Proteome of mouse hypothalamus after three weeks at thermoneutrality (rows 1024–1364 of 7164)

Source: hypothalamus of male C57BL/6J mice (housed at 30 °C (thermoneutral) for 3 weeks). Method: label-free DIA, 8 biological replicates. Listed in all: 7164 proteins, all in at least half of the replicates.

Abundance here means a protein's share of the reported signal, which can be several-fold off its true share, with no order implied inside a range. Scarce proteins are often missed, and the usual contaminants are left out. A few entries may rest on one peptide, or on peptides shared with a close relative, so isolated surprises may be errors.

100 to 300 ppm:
* Abi2/Abi1, Abl interactor 2 [P62484]
* Actn1/Actn2, Alpha-actinin-1 [Q7TPR4]
* Acyp1, Acylphosphatase-1 [P56376]
* Add3, Gamma-adducin [Q9QYB5]
* Agk, Acylglycerol kinase, mitochondrial [Q9ESW4]
* Ak4, Adenylate kinase 4, mitochondrial [Q9WUR9]
* Aldh9a1, 4-trimethylaminobutyraldehyde dehydrogenase [Q9JLJ2]
* Anks1b, Ankyrin repeat and sterile alpha motif domain-containing protein 1B [Q8BIZ1]
* Arl8b, ADP-ribosylation factor-like protein 8B [Q9CQW2]
* Atic, Bifunctional purine biosynthesis protein ATIC [Q9CWJ9]
* Atp6v1g1, V-type proton ATPase subunit G 1 [Q9CR51]
* Atp8a1, Phospholipid-transporting ATPase IA [P70704]
* Baiap3, BAI1-associated protein 3 [Q80TT2]
* Brk1, Protein BRICK1 [Q91VR8]
* Bsn, Protein bassoon [O88737]
* Cacna2d2, Voltage-dependent calcium channel subunit alpha-2/delta-2 [Q6PHS9]
* Cap1/Cap2, Adenylyl cyclase-associated protein 1 [P40124]
* Celf2, CUGBP Elav-like family member 2 [Q9Z0H4]
* Chmp4b, Charged multivesicular body protein 4b [Q9D8B3]
* Clic4, Chloride intracellular channel protein 4 [Q9QYB1]
* Coprs, Coordinator of PRMT5 and differentiation stimulator [Q9CQ13]
* Cops6, COP9 signalosome complex subunit 6 [O88545]
* Crk, Adapter molecule crk [Q64010]
* Cryab, Alpha-crystallin B chain [P23927]
* Cse1l, Exportin-2 [Q9ERK4]
* Cstb, Cystatin-B [Q62426]
* Cttn, Src substrate cortactin [Q60598]
* Cyb5a, Cytochrome b5 [P56395]
* Dars1, Aspartate--tRNA ligase, cytoplasmic [Q922B2]
* Dctn1, Dynactin subunit 1 [O08788]
* Ddost, Dolichyl-diphosphooligosaccharide--protein glycosyltransferase 48 kDa subunit [O54734]
* Dhx9, ATP-dependent RNA helicase A [O70133]
* Dmxl2, DmX-like protein 2 [Q8BPN8]
* Enoph1, Enolase-phosphatase E1 [Q8BGB7]
* Enpep, Glutamyl aminopeptidase [P16406]
* Erlin2/Erlin1, Erlin-2 [Q8BFZ9]
* Ethe1, Persulfide dioxygenase ETHE1, mitochondrial [Q9DCM0]
* Flot2, Flotillin-2 [Q60634]
* G3bp2/G3bp1, Ras GTPase-activating protein-binding protein 2 [P97379]
* Gaa, Lysosomal alpha-glucosidase [P70699]
* Gad1, Glutamate decarboxylase 1 [P48318]
* Glrx3, Glutaredoxin-3 [Q9CQM9]
* Gpx1, Glutathione peroxidase 1 [P11352]
* Hdgf/Hdgfl2/Psip1/…, Hepatoma-derived growth factor [P51859]
* Hint2, Adenosine 5'-monophosphoramidase HINT2 [Q9D0S9]
* Hmgb2/Hmgb1, High mobility group protein B2 [P30681]
* Hnrnpdl, Heterogeneous nuclear ribonucleoprotein D-like [Q9Z130]
* Hyou1, Hypoxia up-regulated protein 1 [Q9JKR6]
* Ilf2, Interleukin enhancer-binding factor 2 [Q9CXY6]
* Lancl1, Glutathione S-transferase LANCL1 [O89112]
* Lgalsl, Galectin-related protein [Q8VED9]
* Lin7a, Protein lin-7 homolog A [Q8JZS0]
* Lynx1, Ly-6/neurotoxin-like protein 1 [P0DP60]
* Mecp2, Methyl-CpG-binding protein 2 [Q9Z2D6]
* Ncam2, Neural cell adhesion molecule 2 [O35136]
* Ndufab1, Acyl carrier protein, mitochondrial [Q9CR21]
* Nherf1, Na(+)/H(+) exchange regulatory cofactor NHE-RF1 [P70441]
* Nme3, Nucleoside diphosphate kinase 3 [Q9WV85]
* Nova2/Nova1, RNA-binding protein Nova-2 [A0A1W2P872]
* Opa1, Dynamin-like GTPase OPA1, mitochondrial [P58281]
* Oxr1, Oxidation resistance protein 1 [Q4KMM3]
* Pam, Peptidyl-glycine alpha-amidating monooxygenase [P97467]
* Pdcd5, Programmed cell death protein 5 [P56812]
* Pdia6, Protein disulfide-isomerase A6 [Q922R8]
* Penk, Proenkephalin-A [P22005]
* Pfdn1, Prefoldin subunit 1 [Q9CWM4]
* Pgd, 6-phosphogluconate dehydrogenase, decarboxylating [Q9DCD0]
* Pgls, 6-phosphogluconolactonase [Q9CQ60]
* Pin1, Peptidyl-prolyl cis-trans isomerase NIMA-interacting 1 [Q9QUR7]
* Pip5k1c/Pip5k1a, Phosphatidylinositol 4-phosphate 5-kinase type-1 gamma [O70161]
* Plcb1, 1-phosphatidylinositol 4,5-bisphosphate phosphodiesterase beta-1 [Q9Z1B3]
* Pld3, 5'-3' exonuclease PLD3 [O35405]
* Pllp, Plasmolipin [Q9DCU2]
* Ppm1a, Protein phosphatase 1A [P49443]
* Ppp1cb, Serine/threonine-protein phosphatase PP1-beta catalytic subunit [P62141]
* Prkcb, Protein kinase C beta type [P68404]
* Prkcg, Protein kinase C gamma type [P63318]
* Prps2/Prps1, Ribose-phosphate pyrophosphokinase 2 [Q9CS42]
* Psip1, PC4 and SFRS1-interacting protein [Q99JF8]
* Psma6, Proteasome subunit alpha type-6 [Q9QUM9]
* Psmb4, Proteasome subunit beta type-4 [P99026]
* Ptprn, Receptor-type tyrosine-protein phosphatase-like N [Q60673]
* Rad23b, UV excision repair protein RAD23 homolog B [P54728]
* Rogdi, Protein rogdi homolog [Q3TDK6]
* Rph3a, Rabphilin-3A [P47708]
* Rpl10, Large ribosomal subunit protein uL16 [Q6ZWV3]
* Rps16, Small ribosomal subunit protein uS9 [P14131]
* Rps23, Small ribosomal subunit protein uS12 [P62267]
* Rps26, Small ribosomal subunit protein eS26 [P62855]
* Rps27/Rps27l, Small ribosomal subunit protein eS27 [Q6ZWU9]
* Rps7, Small ribosomal subunit protein eS7 [P62082]
* Scn2b, Sodium channel regulatory subunit beta-2 [Q56A07]
* Selenbp1, Methanethiol oxidase [P17563]
* Sh3gl3, Endophilin-A3 [Q62421]
* Slc6a9, Sodium- and chloride-dependent glycine transporter 1 [P28571]
* Snx12, Sorting nexin-12 [O70493]
* Snx27, Sorting nexin-27 [Q3UHD6]
* Srcin1, SRC kinase signaling inhibitor 1 [Q9QWI6]
* Tbcb, Tubulin-folding cofactor B [Q9D1E6]
* Them4, Acyl-coenzyme A thioesterase THEM4 [Q3UUI3]
* Tomm22, Mitochondrial import receptor subunit TOM22 homolog [Q9CPQ3]
* Tomm5, Mitochondrial import receptor subunit TOM5 homolog [B1AXP6]
* Tsn, Translin [Q62348]
* Ube2i, SUMO-conjugating enzyme UBC9 [P63280]
* Ube2k, Ubiquitin-conjugating enzyme E2 K [P61087]
* Ugp2, UTP--glucose-1-phosphate uridylyltransferase [Q91ZJ5]
* Wars1, Tryptophan--tRNA ligase, cytoplasmic [P32921]
* Wbp2, WW domain-binding protein 2 [P97765]

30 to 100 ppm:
* Abr/Bcr, Active breakpoint cluster region-related protein [Q5SSL4]
* Acaa1a, 3-ketoacyl-CoA thiolase A, peroxisomal [Q921H8]
* Acot1/Acot2, Acyl-coenzyme A thioesterase 1 [O55137]
* Acot11, Acyl-coenzyme A thioesterase 11 [Q8VHQ9]
* Acsbg1, Long-chain-fatty-acid--CoA ligase ACSBG1 [Q99PU5]
* Acsl6, Long-chain-fatty-acid--CoA ligase 6 [Q91WC3]
* Actr1b, Beta-centractin [Q8R5C5]
* Adam23, Disintegrin and metalloproteinase domain-containing protein 23 [Q9R1V7]
* Adprs, ADP-ribosylhydrolase ARH3 [Q8CG72]
* Afg3l2, Mitochondrial inner membrane m-AAA protease component AFG3L2 [Q8JZQ2]
* Ahi1, Jouberin [Q8K3E5]
* Akap10, A-kinase anchor protein 10, mitochondrial [O88845]
* Akr7a2, Aflatoxin B1 aldehyde reductase member 2 [Q8CG76]
* Aldh1a1, Aldehyde dehydrogenase 1A1 [P24549]
* Ap1m1, AP-1 complex subunit mu-1 [P35585]
* Arfgap1, ADP-ribosylation factor GTPase-activating protein 1 [Q9EPJ9]
* Atp6ap1, V-type proton ATPase subunit S1 [Q9R1Q9]
* Atxn10, Ataxin-10 [P28658]
* Avl9, Late secretory pathway protein AVL9 homolog [Q80U56]
* Bag6, Large proline-rich protein BAG6 [Q9Z1R2]
* Blvra, Biliverdin reductase A [Q9CY64]
* Blvrb, Flavin reductase (NADPH) [Q923D2]
* Bphl, Serine hydrolase BPHL [Q8R164]
* Bpnt1, 3'(2'),5'-bisphosphate nucleotidase 1 [Q9Z0S1]
* C1qa, Complement C1q subcomponent subunit A [P98086]
* Camsap3, Calmodulin-regulated spectrin-associated protein 3 [Q80VC9]
* Capns1, Calpain small subunit 1 [O88456]
* Caskin1, Caskin-1 [Q6P9K8]
* Cc2d1a, Coiled-coil and C2 domain-containing protein 1A [Q8K1A6]
* Cdh2, Cadherin-2 [P15116]
* Cdip1, Cell death-inducing p53-target protein 1 [Q9DB75]
* Cdipt, CDP-diacylglycerol--inositol 3-phosphatidyltransferase [Q8VDP6]
* Cdk5, Cyclin-dependent kinase 5 [P49615]
* Chchd6, MICOS complex subunit Mic25 [Q91VN4]
* Cirbp, Cold-inducible RNA-binding protein [P60824]
* Clic6, Chloride intracellular channel protein 6 [Q8BHB9]
* Clu, Clusterin [Q06890]
* Cmtm5, CKLF-like MARVEL transmembrane domain-containing protein 5 [Q9D6G9]
* Cops2, COP9 signalosome complex subunit 2 [P61202]
* Cops3, COP9 signalosome complex subunit 3 [O88543]
* Cops4, COP9 signalosome complex subunit 4 [O88544]
* Cryz, Quinone oxidoreductase [P47199]
* Csrp3, Cysteine and glycine-rich protein 3 [P50462]
* Cst3, Cystatin-C [P21460]
* Ctnna2, Catenin alpha-2 [Q61301]
* Cygb, Cytoglobin [Q9CX80]
* Cyria/Cyrib, CYFIP-related Rac1 interactor A [Q8BHZ0]
* Dclk1, Serine/threonine-protein kinase DCLK1 [Q9JLM8]
* Dctn3, Dynactin subunit 3 [Q9Z0Y1]
* Ddb1, DNA damage-binding protein 1 [Q3U1J4]
* Ddc, Aromatic-L-amino-acid decarboxylase [O88533]
* Ddx5, Probable ATP-dependent RNA helicase DDX5 [Q61656]
* Dlg2, Disks large homolog 2 [Q91XM9]
* Dtd1, D-aminoacyl-tRNA deacylase 1 [Q9DD18]
* Dusp3, Dual specificity protein phosphatase 3 [Q9D7X3]
* Dync1i1, Cytoplasmic dynein 1 intermediate chain 1 [O88485]
* Ehd4/Ehd3/Ehd1, EH domain-containing protein 4 [Q9EQP2]
* Eif1/Eif1b, Eukaryotic translation initiation factor 1 [P48024]
* Eif4b, Eukaryotic translation initiation factor 4B [Q8BGD9]
* Eif4g1, Eukaryotic translation initiation factor 4 gamma 1 [Q6NZJ6]
* Elavl1, ELAV-like protein 1 [P70372]
* Eloc, Elongin-C [P83940]
* Eml6, Echinoderm microtubule-associated protein-like 6 [Q5SQM0]
* Epn1, Epsin-1 [Q80VP1]
* Ermn, Ermin [Q5EBJ4]
* Etf1, Eukaryotic peptide chain release factor subunit 1 [Q8BWY3]
* Farsb, Phenylalanine--tRNA ligase beta subunit [Q9WUA2]
* Fbl, rRNA 2'-O-methyltransferase fibrillarin [P35550]
* Fkbp4, Peptidyl-prolyl cis-trans isomerase FKBP4 [P30416]
* Fundc2, FUN14 domain-containing protein 2 [Q9D6K8]
* G6pdx, Glucose-6-phosphate 1-dehydrogenase X [Q00612]
* Gabbr2, Gamma-aminobutyric acid type B receptor subunit 2 [Q80T41]
* Gcsh, Glycine cleavage system H protein, mitochondrial [Q91WK5]
* Gls2, Glutaminase liver isoform, mitochondrial [Q571F8]
* Gnb5, Guanine nucleotide-binding protein subunit beta-5 [P62881]
* Gprin1, G protein-regulated inducer of neurite outgrowth 1 [Q3UNH4]
* Gps1, COP9 signalosome complex subunit 1 [Q99LD4]
* Grb2, Growth factor receptor-bound protein 2 [Q60631]
* Grm2/Grm3, Metabotropic glutamate receptor 2 [Q14BI2]
* Gsn, Gelsolin [P13020]
* Gsr, Glutathione reductase, mitochondrial [P47791]
* Guk1, Guanylate kinase [Q64520]
* H2ac15, Histone H2A type 1-K [Q8CGP7]
* Hars1/Hars2, Histidine--tRNA ligase, cytoplasmic [Q61035]
* Hgs, Hepatocyte growth factor-regulated tyrosine kinase substrate [Q99LI8]
* Hnrnpm, Heterogeneous nuclear ribonucleoprotein M [Q9D0E1]
* Hnrnpul2, Heterogeneous nuclear ribonucleoprotein U-like protein 2 [Q00PI9]
* Hp1bp3, Heterochromatin protein 1-binding protein 3 [Q3TEA8]
* Iars2, Isoleucine--tRNA ligase, mitochondrial [Q8BIJ6]
* Ilf3, Interleukin enhancer-binding factor 3 [Q9Z1X4]
* Jpt1, Jupiter microtubule associated homolog 1 [P97825]
* Kcna1/Kcna3/Kcna2, Potassium voltage-gated channel subfamily A member 1 [P16388]
* Kcna3, Potassium voltage-gated channel subfamily A member 3 [P16390]
* Khsrp, Far upstream element-binding protein 2 [Q3U0V1]
* Kif21a, Kinesin-like protein KIF21A [Q9QXL2]
* Kif2a, Kinesin-like protein KIF2A [P28740]
* Kpna4/Kpna3, Importin subunit alpha-3 [O35343]
* Lancl2, LanC-like protein 2 [Q9JJK2]
* Letmd1, LETM1 domain-containing protein 1 [Q924L1]
* Lingo1, Leucine-rich repeat and immunoglobulin-like domain-containing nogo receptor-interacting protein 1 [Q9D1T0]
* Lipa, Lysosomal acid lipase/cholesteryl ester hydrolase [Q9Z0M5]
* Lrpprc, Leucine-rich PPR motif-containing protein, mitochondrial [Q6PB66]
* Lrrc59, Leucine-rich repeat-containing protein 59 [Q922Q8]
* Map7d1, MAP7 domain-containing protein 1 [A2AJI0]
* Marcksl1, MARCKS-related protein [P28667]
* Micos13, MICOS complex subunit MIC13 [Q8R404]
* Mocs3, Adenylyltransferase and sulfurtransferase MOCS3 [A2BDX3]
* Mrpl12, Large ribosomal subunit protein bL12m [Q9DB15]
* Mtarc2, Mitochondrial amidoxime reducing component 2 [Q922Q1]
* Mtnd5, NADH-ubiquinone oxidoreductase chain 5 [P03921]
* Myef2, Myelin expression factor 2 [Q8C854]
* Naca, Nascent polypeptide-associated complex subunit alpha, muscle-specific form [P70670]
* Nans, N-acetylneuraminate-9-phosphate synthase [Q99J77]
* Nap1l5, Nucleosome assembly protein 1-like 5 [Q9JJF0]
* Nceh1, Neutral cholesterol ester hydrolase 1 [Q8BLF1]
* Nckap1, Nck-associated protein 1 [P28660]
* Ndrg1, Protein NDRG1 [Q62433]
* Nisch, Nischarin [Q80TM9]
* Nlgn3, Neuroligin-3 [Q8BYM5]
* Nptxr, Neuronal pentraxin receptor [Q99J85]
* Nrcam, Neuronal cell adhesion molecule [Q810U4]
* Ntrk2, BDNF/NT-3 growth factors receptor [P15209]
* Oxsr1/Stk39, Serine/threonine-protein kinase OSR1 [Q6P9R2]
* Paics, Bifunctional phosphoribosylaminoimidazole carboxylase/phosphoribosylaminoimidazole succinocarboxamide synthetase [Q9DCL9]
* Pcca, Propionyl-CoA carboxylase alpha chain, mitochondrial [Q91ZA3]
* Pccb, Propionyl-CoA carboxylase beta chain, mitochondrial [Q99MN9]
* Pdcd6, Programmed cell death protein 6 [P12815]
* Pde1b/Pde1a/Pde1c, Dual specificity calcium/calmodulin-dependent 3',5'-cyclic nucleotide phosphodiesterase 1B [Q01065]
* Pdia4, Protein disulfide-isomerase A4 [P08003]
* Pfdn2, Prefoldin subunit 2 [O70591]
* Pgm2l1, Glucose 1,6-bisphosphate synthase [Q8CAA7]
* Phka2, Phosphorylase b kinase regulatory subunit alpha, liver isoform [Q8BWJ3]
* Pip4k2a/Pip4k2b, Phosphatidylinositol 5-phosphate 4-kinase type-2 alpha [O70172]
* Plec, Plectin [Q9QXS1]
* Plpbp, Pyridoxal phosphate homeostasis protein [Q9Z2Y8]
* Pmch, Pro-MCH [P56942]
* Pomgnt2, Protein O-linked-mannose beta-1,4-N-acetylglucosaminyltransferase 2 [Q8BW41]
* Por, NADPH--cytochrome P450 reductase [P37040]
* Ppa2, Inorganic pyrophosphatase 2, mitochondrial [Q91VM9]
* Prkacb, cAMP-dependent protein kinase catalytic subunit beta [P68181]
* Prkar1a, cAMP-dependent protein kinase type I-alpha regulatory subunit [Q9DBC7]
* Prkar1b/Prkar1a, cAMP-dependent protein kinase type I-beta regulatory subunit [P12849]
* Prkca/Prkcg, Protein kinase C alpha type [P20444]
* Prkcsh, Glucosidase 2 subunit beta [O08795]
* Prnp, Major prion protein [P04925]
* Prps1, Ribose-phosphate pyrophosphokinase 1 [Q9D7G0]
* Prpsap2/Prpsap1, Phosphoribosyl pyrophosphate synthase-associated protein 2 [Q8R574]
* Psmb6, Proteasome subunit beta type-6 [Q60692]
* Psmc5, 26S proteasome regulatory subunit 8 [P62196]
* Psmc6, 26S proteasome regulatory subunit 10B [P62334]
* Psmd11, 26S proteasome non-ATPase regulatory subunit 11 [Q8BG32]
* Psmd2, 26S proteasome non-ATPase regulatory subunit 2 [Q8VDM4]
* Psmd5, 26S proteasome non-ATPase regulatory subunit 5 [Q8BJY1]
* Psmd7, 26S proteasome non-ATPase regulatory subunit 7 [P26516]
* Psme1, Proteasome activator complex subunit 1 [P97371]
* Ptpn11, Tyrosine-protein phosphatase non-receptor type 11 [P35235]
* Ptprn2, Receptor-type tyrosine-protein phosphatase N2 [P80560]
* Ptprs, Receptor-type tyrosine-protein phosphatase S [B0V2N1]
* Purb, Transcriptional regulator protein Pur-beta [O35295]
* Pycr3, Pyrroline-5-carboxylate reductase 3 [Q9DCC4]
* Pzp, Pregnancy zone protein [Q61838]
* Q8C3W1, Uncharacterized protein C1orf198 homolog
* Qki, KH domain-containing RNA-binding protein QKI [Q9QYS9]
* Rab1b, Ras-related protein Rab-1B [Q9D1G1]
* Rab23, Ras-related protein Rab-23 [P35288]
* Rab3b, Ras-related protein Rab-3B [Q9CZT8]
* Rab8b, Ras-related protein Rab-8B [P61028]
* Rab9b, Ras-related protein Rab-9B [Q8BHH2]
* Rabggta, Geranylgeranyl transferase type-2 subunit alpha [Q9JHK4]
* Rap1b, Ras-related protein Rap-1b [Q99JI6]
* Rars1, Arginine--tRNA ligase, cytoplasmic [Q9D0I9]
* Rbx1, E3 ubiquitin-protein ligase RBX1 [P62878]
* Rgs7/Rgs6, Regulator of G-protein signaling 7 [O54829]
* Rhoa, Transforming protein RhoA [Q9QUI0]
* Rhog, Rho-related GTP-binding protein RhoG [P84096]
* Rnf214, RING finger protein 214 [Q8BFU3]
* Rnh1, Ribonuclease inhibitor [Q91VI7]
* Rnpep, Aminopeptidase B [Q8VCT3]
* Rpl22, Large ribosomal subunit protein eL22 [P67984]
* Rpl23, Large ribosomal subunit protein uL14 [P62830]
* Rpl28, Large ribosomal subunit protein eL28 [P41105]
* Rpl34, Large ribosomal subunit protein eL34 [Q9D1R9]
* Rpl35, Large ribosomal subunit protein uL29 [Q6ZWV7]
* Rpl5, Large ribosomal subunit protein uL18 [P47962]
* Rpl8, Large ribosomal subunit protein uL2 [P62918]
* Rplp1, Large ribosomal subunit protein P1 [P47955]
* Rpn1, Dolichyl-diphosphooligosaccharide--protein glycosyltransferase subunit 1 [Q91YQ5]
* Rps14, Small ribosomal subunit protein uS11 [P62264]
* Rps15a, Small ribosomal subunit protein uS8 [P62245]
* Rragc, Ras-related GTP-binding protein C [Q99K70]
* Ruvbl1, RuvB-like 1 [P60122]
* S100a13, Protein S100-A13 [P97352]
* Sacm1l, Phosphatidylinositol-3-phosphatase SAC1 [Q9EP69]
* Scn3a/Scn2a, Sodium channel protein type 3 subunit alpha [A2ASI5]
* Septin9, Septin-9 [Q80UG5]
* Serbp1, SERPINE1 mRNA-binding protein 1 [Q9CY58]
* Serpina3k/Serpina3m, Serine protease inhibitor A3K [P07759]
* Set, Protein SET [Q9EQU5]
* Sh3bgrl, Adapter Sh3bgrl [Q9JJU8]
* Slc12a2, Solute carrier family 12 member 2 [P55012]
* Slc4a5/Slc4a4, Electrogenic sodium bicarbonate cotransporter 4 [E9Q3M5]
* Smap1, Stromal membrane-associated protein 1 [Q91VZ6]
* Snrpd2, Small nuclear ribonucleoprotein Sm D2 [P62317]
* Snu13, NHP2-like protein 1 [Q9D0T1]
* Sparcl1, SPARC-like protein 1 [P70663]
* Srsf7, Serine/arginine-rich splicing factor 7 [Q8BL97]
* Stx7, Syntaxin-7 [O70439]
* Sub1, Activated RNA polymerase II transcriptional coactivator p15 [P11031]
* Syne1, Nesprin-1 [Q6ZWR6]
* Syt7, Synaptotagmin-7 [Q9R0N7]
* Tac1, Protachykinin-1 [P41539]
* Timm8a1, Mitochondrial import inner membrane translocase subunit Tim8 A [Q9WVA2]
* Tmem11, Transmembrane protein 11, mitochondrial [Q8BK08]
* Tmx4, Thioredoxin-related transmembrane protein 4 [Q8C0L0]
* Tollip, Toll-interacting protein [Q9QZ06]
* Tpd52l2, Tumor protein D54 [Q9CYZ2]
* Tpm4, Tropomyosin alpha-4 chain [Q6IRU2]
* Tprg1l, Tumor protein p63-regulated gene 1-like protein [Q9DBS2]
* Trmt112, Multifunctional methyltransferase subunit TRM112-like protein [Q9DCG9]
* Uba2, SUMO-activating enzyme subunit 2 [Q9Z1F9]
* Uchl3, Ubiquitin carboxyl-terminal hydrolase isozyme L3 [Q9JKB1]
* Ufc1, Ubiquitin-fold modifier-conjugating enzyme 1 [Q9CR09]
* Ufm1, Ubiquitin-fold modifier 1 [P61961]
* Vbp1, Prefoldin subunit 3 [P61759]
* Vgf, Neurosecretory protein VGF [Q0VGU4]
* Vps26b, Vacuolar protein sorting-associated protein 26B [Q8C0E2]
* Vta1, Vacuolar protein sorting-associated protein VTA1 homolog [Q9CR26]
* Wasf1, Actin-binding protein WASF1 [Q8R5H6]
* Wdr37, WD repeat-containing protein 37 [Q8CBE3]
* Wdr47, WD repeat-containing protein 47 [Q8CGF6]
* Wfs1, Wolframin [P56695]
* Xpo7, Exportin-7 [Q9EPK7]
* Ykt6, Synaptobrevin homolog YKT6 [Q9CQW1]